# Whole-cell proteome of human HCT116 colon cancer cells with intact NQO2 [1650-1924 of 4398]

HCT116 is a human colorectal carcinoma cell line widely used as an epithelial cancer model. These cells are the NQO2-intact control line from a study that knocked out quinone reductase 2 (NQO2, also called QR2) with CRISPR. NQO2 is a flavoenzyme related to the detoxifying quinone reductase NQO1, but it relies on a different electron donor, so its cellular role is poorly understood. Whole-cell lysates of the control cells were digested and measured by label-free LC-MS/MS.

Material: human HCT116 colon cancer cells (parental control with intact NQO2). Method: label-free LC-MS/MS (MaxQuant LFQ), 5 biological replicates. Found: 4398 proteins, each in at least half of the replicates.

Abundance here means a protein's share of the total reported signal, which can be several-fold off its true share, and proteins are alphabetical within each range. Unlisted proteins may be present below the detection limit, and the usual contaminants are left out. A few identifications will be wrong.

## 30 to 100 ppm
Actin-binding LIM protein 1 (ABLIM1); Costars family protein ABRACL (ABRACL); 3-ketoacyl-CoA thiolase, peroxisomal (ACAA1); Disintegrin and metalloproteinase domain-containing protein 10 (ADAM10); Acireductone dioxygenase (ADI1); Proteasomal ubiquitin receptor ADRM1 (ADRM1); Acylglycerol kinase, mitochondrial (AGK); A-kinase anchor protein 8 (AKAP8); AP-1 complex subunit mu-1 (AP1M1); AP-1 complex subunit mu-2 (AP1M2); AP-3 complex subunit sigma-1 (AP3S1); RNA helicase aquarius (AQR); ADP-ribosylation factor GTPase-activating protein 2 (ARFGAP2); Arfaptin-1 (ARFIP1); Arginine and glutamate-rich protein 1 (ARGLU1); Rho GTPase-activating protein 12 (ARHGAP12); Rho guanine nucleotide exchange factor 1 (ARHGEF1); Rho guanine nucleotide exchange factor 7 (ARHGEF7); ADP-ribosylation factor-like protein 1 (ARL1); ADP-ribosylation factor-like protein 8B (ARL8B); cAMP-regulated phosphoprotein 19 (ARPP19); Activating signal cointegrator 1 complex subunit 3 (ASCC3); V-type proton ATPase subunit E 1 (ATP6V1E1); Ataxin-10 (ATXN10); Pre-mRNA-splicing factor SPF27 (BCAS2); Bromodomain-containing protein 2 (BRD2); TATA-binding protein-associated factor 172 (BTAF1).
Core-binding factor subunit beta (CBFB); CD9 antigen (CD9); Pre-mRNA-processing factor 17 (CDC40); Parafibromin (CDC73); Chromodomain Y-like protein (CDYL); Calcineurin B homologous protein 1 (CHP1); CLIP-associating protein 1 (CLASP1); Bifunctional coenzyme A synthase (COASY); Procollagen galactosyltransferase 1 (COLGALT1); Coatomer subunit gamma-2 (COPG2); Coatomer subunit zeta-1 (COPZ1); Cleavage and polyadenylation specificity factor subunit 1 (CPSF1); Cleavage and polyadenylation specificity factor subunit 3 (CPSF3); Cellular retinoic acid-binding protein 2 (CRABP2); Cysteine-rich protein 1 (CRIP1); Casein kinase II subunit alpha' (CSNK2A2); Cleavage stimulation factor subunit 3 (CSTF3); RNA polymerase-associated protein CTR9 homolog (CTR9); Spliceosome-associated protein CWC27 homolog (CWC27); CWF19-like protein 1 (CWF19L1); Small ribosomal subunit protein mS29 (DAP3); Drebrin-like protein (DBNL); DDB1- and CUL4-associated factor 1 (DCAF1); mRNA-decapping enzyme 1A (DCP1A); Dynactin subunit 4 (DCTN4); L-xylulose reductase (DCXR); DDRGK domain-containing protein 1 (DDRGK1).
Probable ATP-dependent RNA helicase DDX10 (DDX10); Deoxyhypusine synthase (DHPS); Pre-mRNA-splicing factor ATP-dependent RNA helicase DHX16 (DHX16); ATP-dependent RNA helicase DHX29 (DHX29); Diablo IAP-binding mitochondrial protein (DIABLO); Dynein axonemal assembly factor 5 (DNAAF5); DnaJ homolog subfamily A member 3, mitochondrial (DNAJA3); DnaJ homolog subfamily C member 3 (DNAJC3); Dolichol-phosphate mannosyltransferase subunit 1 (DPM1); Dipeptidyl peptidase 9 (DPP9); Dr1-associated corepressor (DRAP1); Thymidylate kinase (DTYMK); Cytoplasmic dynein 1 light intermediate chain 2 (DYNC1LI2); Enoyl-CoA delta isomerase 2 (ECI2); Endothelial differentiation-related factor 1 (EDF1); Eukaryotic translation elongation factor 1 epsilon-1 (EEF1E1); Eukaryotic translation initiation factor 1A, X-chromosomal (EIF1AX); Echinoderm microtubule-associated protein-like 4 (EML4); Erlin-2 (ERLIN2); Envoplakin (EVPL); Exosome complex component RRP40 (EXOSC3); Exosome complex component RRP45 (EXOSC9); Junctional adhesion molecule A (F11R); Protein FAM98A (FAM98A); Fanconi anemia group I protein (FANCI); Ferrochelatase, mitochondrial (FECH); Fermitin family homolog 2 (FERMT2).
RNA-binding protein FXR2 (FXR2); Cyclin-G-associated kinase (GAK); Glutamate--cysteine ligase catalytic subunit (GCLC); Gem-associated protein 4 (GEMIN4); PDZ domain-containing protein GIPC1 (GIPC1); Glutamine synthetase (GLUL); Guanine nucleotide-binding protein G(I)/G(S)/G(O) subunit gamma-2 (GNG2); Golgin subfamily B member 1 (GOLGB1); Golgi membrane protein 1 (GOLM1); G-patch domain and KOW motifs-containing protein (GPKOW); General transcription factor 3C polypeptide 1 (GTF3C1); Glycogenin-1 (GYG1); 3-hydroxyisobutyrate dehydrogenase, mitochondrial (HIBADH); Porphobilinogen deaminase (HMBS); High mobility group protein HMGI-C (HMGA2); Heat shock 70 kDa protein 14 (HSPA14); Huntingtin-interacting protein K (HYPK); Scaffold protein ILK (ILK); 2-hydroxyacyl-CoA lyase 2 (ILVBL); Inosine triphosphate pyrophosphatase (ITPA); Protein KRI1 homolog (KRI1); Endoribonuclease LACTB2 (LACTB2); DNA ligase 1 (LIG1); Protein lin-7 homolog C (LIN7C/LIN7A); LLGL scribble cell polarity complex component 2 (LLGL2); Vesicular integral-membrane protein VIP36 (LMAN2); Lipoma-preferred partner (LPP).
U6 snRNA-associated Sm-like protein LSm4 (LSM4); Acyl-protein thioesterase 1 (LYPLA1); Protein MAK16 homolog (MAK16); Microtubule-associated protein tau (MAPT); Serine/threonine-protein kinase MARK2 (MARK2); Midasin (MDN1); N(6)-adenosine-methyltransferase catalytic subunit METTL3 (METTL3); Microfibrillar-associated protein 1 (MFAP1); Mannosyl-oligosaccharide glucosidase (MOGS); Large ribosomal subunit protein uL3m (MRPL3); Large ribosomal subunit protein mL37 (MRPL37); Large ribosomal subunit protein mL41 (MRPL41); Large ribosomal subunit protein mL44 (MRPL44); Small ribosomal subunit protein mS23 (MRPS23); Large ribosomal subunit protein mL65 (MRPS30); Small ribosomal subunit protein mS35 (MRPS35); Ribosome-recycling factor, mitochondrial (MRRF); Metastasis-associated protein MTA1 (MTA1); Serine/threonine-protein kinase mTOR (MTOR); Unconventional myosin-Ie (MYO1E); Condensin complex subunit 3 (NCAPG); BOS complex subunit NCLN (NCLN); NADH dehydrogenase [ubiquinone] 1 alpha subcomplex assembly factor 2 (NDUFAF2); NADH dehydrogenase [ubiquinone] iron-sulfur protein 2, mitochondrial (NDUFS2); NADH dehydrogenase [ubiquinone] iron-sulfur protein 6, mitochondrial (NDUFS6); NADH dehydrogenase [ubiquinone] flavoprotein 3, mitochondrial (NDUFV3); Ribosome quality control complex subunit NEMF (NEMF).
Neudesin (NENF); Neuroguidin (NGDN); NIF3-like protein 1 (NIF3L1); Protein NipSnap homolog 1 (NIPSNAP1); Omega-amidase NIT2 (NIT2); NF-kappa-B-repressing factor (NKRF); Notchless protein homolog 1 (NLE1); NACHT, LRR and PYD domains-containing protein 2 (NLRP2); RNA-binding protein NOB1 (NOB1); Nucleolar protein 10 (NOL10); Nucleolar protein 16 (NOP16); GTPase NRas (NRAS); Cytosolic Fe-S cluster assembly factor NUBP2 (NUBP2); Nuclear ubiquitous casein and cyclin-dependent kinase substrate 1 (NUCKS1); Nucleoporin NUP188 (NUP188); Nucleoporin NUP35 (NUP35); Nucleoporin Nup37 (NUP37); Nuclear RNA export factor 1 (NXF1); UDP-N-acetylglucosamine--peptide N-acetylglucosaminyltransferase 110 kDa subunit (OGT); Polyadenylate-binding protein-interacting protein 2 (PAIP2); Bifunctional 3'-phosphoadenosine 5'-phosphosulfate synthase 2 (PAPSS2); Pterin-4-alpha-carbinolamine dehydratase (PCBD1); Programmed cell death protein 5 (PDCD5); Pyruvate dehydrogenase protein X component, mitochondrial (PDHX); Peroxisomal membrane protein PEX14 (PEX14); Glycerol-3-phosphate phosphatase (PGP); PHD finger protein 6 (PHF6).
Pyridoxal phosphate homeostasis protein (PLPBP); Pleiotropic regulator 1 (PLRG1); Plexin-B2 (PLXNB2); Polyribonucleotide nucleotidyltransferase 1, mitochondrial (PNPT1); DNA-directed RNA polymerase I subunit RPA1 (POLR1A); DNA-directed RNA polymerases I and III subunit RPAC1 (POLR1C); DNA-directed RNA polymerase, mitochondrial (POLRMT); Proteasome maturation protein (POMP); Suppressor of SWI4 1 homolog (PPAN); Protein phosphatase inhibitor 2 (PPP1R2/PPP1R2B); Neurabin-1 (PPP1R9A); Calcineurin subunit B type 1 (PPP3R1); Serine/threonine-protein phosphatase 4 catalytic subunit (PPP4C); Serine/threonine-protein phosphatase 4 regulatory subunit 2 (PPP4R2); Polyglutamine-binding protein 1 (PQBP1); cAMP-dependent protein kinase catalytic subunit beta (PRKACB); cAMP-dependent protein kinase type II-alpha regulatory subunit (PRKAR2A); Phosphoribosyl pyrophosphate synthase-associated protein 1 (PRPSAP1); Protein PRRC2A (PRRC2A); Proteasome assembly chaperone 2 (PSMG2); Prostaglandin reductase 1 (PTGR1); Tyrosine-protein phosphatase non-receptor type 23 (PTPN23); Tyrosine-protein phosphatase non-receptor type 6 (PTPN6); Pseudouridylate synthase 1 homolog (PUS1); Pyrroline-5-carboxylate reductase 2 (PYCR2); Partner of Y14 and mago (PYM1); Dihydropteridine reductase (QDPR).
Rab11 family-interacting protein 1 (RAB11FIP1); Ras-related protein Rab-18 (RAB18); Ras-related protein Rab-1A (RAB1A); Ras-related protein Rab-21 (RAB21); Ras-related protein Rab-35 (RAB35); Double-strand-break repair protein rad21 homolog (RAD21); E3 ubiquitin-protein ligase RBX1 (RBX1); Protein RER1 (RER1); Replication factor C subunit 1 (RFC1); GTP-binding protein Rheb (RHEB); Rho-related GTP-binding protein RhoG (RHOG); Telomere-associated protein RIF1 (RIF1); Ribosomal oxygenase 2 (RIOX2); RNA ligase 1 (RLIG1); E3 ubiquitin-protein ligase BRE1A (RNF20); E3 ubiquitin-protein ligase BRE1B (RNF40); Rho-associated protein kinase 1 (ROCK1); RNA polymerase II-associated protein 3 (RPAP3); Regulation of nuclear pre-mRNA domain-containing protein 1B (RPRD1B); Ribosomal protein S6 kinase alpha-1 (RPS6KA1); Deoxynucleoside triphosphate triphosphohydrolase SAMHD1 (SAMHD1); Serine--tRNA ligase, mitochondrial (SARS2); Ribosome maturation protein SBDS (SBDS); Protein transport protein Sec16A (SEC16A); Protein transport protein Sec61 subunit alpha isoform 1 (SEC61A1); Protein sel-1 homolog 1 (SEL1L); Selenide, water dikinase 1 (SEPHS1).
Splicing factor 3B subunit 5 (SF3B5); Serine hydroxymethyltransferase, cytosolic (SHMT1); Solute carrier family 12 member 2 (SLC12A2); Equilibrative nucleoside transporter 1 (SLC29A1); SWI/SNF complex subunit SMARCC2 (SMARCC2); SWI/SNF-related matrix-associated actin-dependent regulator of chromatin subfamily E member 1 (SMARCE1); Sorting nexin-3 (SNX3); Sorting nexin-9 (SNX9); SPATS2-like protein (SPATS2L); Signal peptidase complex subunit 1 (SPCS1); Signal recognition particle 19 kDa protein (SRP19); Serine/arginine-rich splicing factor 10 (SRSF10/SRSF12); Spermatid perinuclear RNA-binding protein (STRBP); Striatin-3 (STRN3); Sulfotransferase 1A1 (SULT1A1/SULT1A2); SUN domain-containing protein 1 (SUN1); Synapse-associated protein 1 (SYAP1); Transforming acidic coiled-coil-containing protein 3 (TACC3); TBC1 domain family member 15 (TBC1D15); Transducin beta-like protein 2 (TBL2); THO complex subunit 2 (THOC2); Fructose-2,6-bisphosphatase TIGAR (TIGAR); Mitochondrial import inner membrane translocase subunit TIM50 (TIMM50); Transmembrane 9 superfamily member 4 (TM9SF4); 182 kDa tankyrase-1-binding protein (TNKS1BP1); Transportin-2 (TNPO2); Transportin-3 (TNPO3).
TOG array regulator of axonemal microtubules protein 1 (TOGARAM1); Targeting protein for Xklp2 (TPX2); Transformer-2 protein homolog alpha (TRA2A); Telomerase RNA component interacting RNase (TRIR); Multifunctional methyltransferase subunit TRM112-like protein (TRMT112); Tumor susceptibility gene 101 protein (TSG101); Tetratricopeptide repeat protein 1 (TTC1); Tetratricopeptide repeat protein 4 (TTC4); Alpha-taxilin (TXLNA); Thioredoxin domain-containing protein 12 (TXNDC12); Thymidylate synthase (TYMS); Uveal autoantigen with coiled-coil domains and ankyrin repeats (UACA); UDP-N-acetylhexosamine pyrophosphorylase (UAP1); Ubiquitin-conjugating enzyme E2 variant 1 (UBE2V1); Ubiquitin-protein ligase E3A (UBE3A); E3 ubiquitin-protein ligase UBR5 (UBR5); UBX domain-containing protein 4 (UBXN4); E3 UFM1-protein ligase 1 (UFL1); Cytochrome b-c1 complex subunit 7 (UQCRB); Cytochrome b-c1 complex subunit 6, mitochondrial (UQCRH); Ubiquitin carboxyl-terminal hydrolase 19 (USP19); Ubiquitin carboxyl-terminal hydrolase 48 (USP48); Probable U3 small nucleolar RNA-associated protein 11 (UTP11); Small subunit processome component 20 homolog (UTP20); Something about silencing protein 10 (UTP3); Vacuolar protein sorting-associated protein 29 (VPS29); WD repeat and HMG-box DNA-binding protein 1 (WDHD1).
WD repeat-containing protein 18 (WDR18); Pre-mRNA-splicing factor SYF1 (XAB2); Exportin-7 (XPO7); Tyrosine--tRNA ligase, mitochondrial (YARS2); Zinc finger protein ZPR1 (ZPR1).